**Growth arrest specific 7 (GAS7) in Sus scrofa**

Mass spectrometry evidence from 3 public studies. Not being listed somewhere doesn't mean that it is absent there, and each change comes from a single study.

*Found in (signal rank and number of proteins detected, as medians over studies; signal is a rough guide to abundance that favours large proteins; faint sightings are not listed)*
* caudate nucleus; #1700 of 5100 (1 study)
* cerebral cortex; #1900 of 4600 (1 study)
* lung; #3000 of 4600 (1 study)
* anterior pituitary cells; #4400 of 6400 (1 study)